Title: Homo sapiens C-C motif chemokine 3-like 1 (CCL3L1) [P16619]

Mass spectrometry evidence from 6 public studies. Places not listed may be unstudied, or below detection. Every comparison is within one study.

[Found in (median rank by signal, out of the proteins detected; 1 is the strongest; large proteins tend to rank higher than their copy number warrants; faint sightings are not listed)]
AMO-1 cells; no. 2500 of 5300 (1 study)

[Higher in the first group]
primary B cells isolated from human peripheral blood and cultured | EBV infection (2 days) vs uninfected | 69x (n=3)
primary B cells isolated from human peripheral blood and cultured | EBV infection (4 days) vs uninfected | 7.4x (n=3)
primary B cells isolated from human peripheral blood and cultured | EBV infection (7 days) vs uninfected | 4.6x (n=3)
primary B cells isolated from human peripheral blood and cultured | EBV infection (14 days) vs uninfected | 6.9x (n=3)
primary B cells isolated from human peripheral blood and cultured | EBV infection (28 days) vs uninfected | 22x (n=3)
human iPSC-derived macrophages (KOLF2 line) differentiated in culture | LPS (6 h) vs unstimulated | 23x (n=3)
human iPSC-derived macrophages (KOLF2 line) differentiated in culture | LPS (24 h) vs unstimulated | 12x (n=3)
human monocyte-derived dendritic cells differentiated in culture from blood monocytes | LPS (4 h) vs untreated | quantified only in LPS 4 h (n=5)
PMA-differentiated human THP-1 macrophages | MVA infection (12 h) vs mock-infected (12 h) | 1.5x (n=2)
PMA-differentiated human THP-1 macrophages | MVA infection with cytosine arabinoside (12 h) vs mock-infected (12 h) | 1.6x (n=2)
PMA-differentiated human THP-1 macrophages | heat-inactivated MVA (12 h) vs mock-infected (12 h) | 3.8x (n=2)
PMA-differentiated human THP-1 macrophages stimulated with LPS and IFNγ for 3 h | 2-bromopalmitate vs DMSO vehicle | 2.5x (n=3)

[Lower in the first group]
PMA-differentiated human THP-1 macrophages | MVA infection (4 h) vs mock-infected (4 h) | 2x (n=2)